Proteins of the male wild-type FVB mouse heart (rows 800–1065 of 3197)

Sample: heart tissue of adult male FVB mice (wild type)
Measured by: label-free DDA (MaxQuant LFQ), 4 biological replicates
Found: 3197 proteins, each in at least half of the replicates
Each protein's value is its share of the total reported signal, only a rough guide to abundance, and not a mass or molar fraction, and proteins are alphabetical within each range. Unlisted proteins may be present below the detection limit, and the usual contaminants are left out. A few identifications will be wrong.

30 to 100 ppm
Abcb10
Abce1
Abhd11
Acacb
Acad11
Acot9/Acot10
Acox1
Acp6
Acsf3
Acyp2
Adh1
Adh5
Afg1l
Agpat3
Akap1
Aldob
Amacr
Ank1
Anxa1
Anxa11
Anxa3
Ap2m1
Apobec2
Arf1/Arf3/Arf2
Arpc1a
Arpc1b
Arpc3
Art3
Atic
Atp6v0d1
Atp6v1b2
Bcam
Bckdk
Bgn
C4b
Ca2
Cald1
Calu
Camk2g
Capn1
Cav3
Cdc42
Ces1c
Cfh
Chchd10
Cisd2
Clpx
Cltb
Clu
Cmbl
Copa
Cops3
Cops4
Cox20
Cox7a1
Cpox
Csnk2a2
Ctnnd1
Cul5
Cyb5r1
Dars1
Dctn1
Dcun1d2
Ddt
Dhodh
Dhx9
Dnaja2
Dnaja4
Dnajb6
Dnajc11
Dnm2
Dnpep
Dsc2
Dst
Eif1
Eif3c
Eif3j2/Eif3j1
Eif4b
Eif4h
Elob
Emilin1
Eml2
Esyt1
Ethe1
Fam136a
Farsa
Farsb
Fblim1
Fdx1
Fhod3
Fus
Fxn
Fxr1
Fyco1
G3bp1
Gal3st4
Gars1
Gart
Gc
Gcdh
Gk
Glod4
Glrx
Gmpr
Gnb1
Gpc1
Gpt
Gpx3
Gpx4
Grsf1
Gsta4
Gstm5
Gstz1
Gyg1
H2-D1
Hagh
Hars1
Hccs
Hmgb2
Hmgcs2
Hmox2
Hnrnpa1
Hnrnpl
Hnrnpr
Hrg
Hspa4l
Ighg1
Iqgap1
Iscu
Kars1
Lmnb2
Lmod2
Lnpep
Lypla1
Mapk1
Mapre2
Mapt
Mars1
Matr3
Mcee
Mdp1
Mecp2
Metap2
Mpc1
Mpst
Mrpl14
Mrpl41
Mrps30
Mrrf
Mvp
Myo18a
Myzap
Ndufv3
Neb
Nherf2
Nlrx1
Npm1
Nsf
Nsfl1c
Nt5c1a
Nup205
Osbp
Oxsr1
Pa2g4
Paics
Palmd
Pbxip1
Pcbp2
Pdia4
Pdpr
Pgd
Pgrmc2
Plin5
Pm20d2
Pmm2
Pmpcb
Pnpt1
Postn
Ppib
Ppid
Ppip5k2
Ppp1r14c
Prelp
Prkaa2
Prkaca
Prkar2a
Psmb1
Psmb6
Psmc1
Psmc4
Psmd3
Psmd5
Psmd6
Psmd9
Pura
Q8VE95, UPF0598 protein C8orf82 homolog
Rab11b/Rab11a
Rab12
Rab14
Rab21
Rab7a
Rars1
Rock2
Rpl12
Rpl15
Rpl18
Rpl21
Rpl22
Rpl26
Rpl31
Rpl3l
Rpl8
Rps14
Rps16
Rps17
Rps27
Rps28
Rps7
Rptor
Rrbp1
Rtn3
Sec23a
Septin10
Septin7
Serbp1
Serpinb6b
Slc25a42
Slc2a4
Smim20
Sos2
Srsf2
Strap
Svil
Syne1
Taldo1
Tango2
Tars2
Tfam
Timm50
Timm8a1
Timm9
Tinagl1
Tmem65
Tmod4
Tollip
Tomm40
Tomm70
Tpm4
Tpp2
Tppp3
Trim54
Tsfm
Tst
Ttc38
Txn2
Txndc17
Txnl1
Txnrd1
Uchl3/Uchl4
Uso1
Usp9x
Vat1
Vta1
Vwa5a
Wars1
Yars1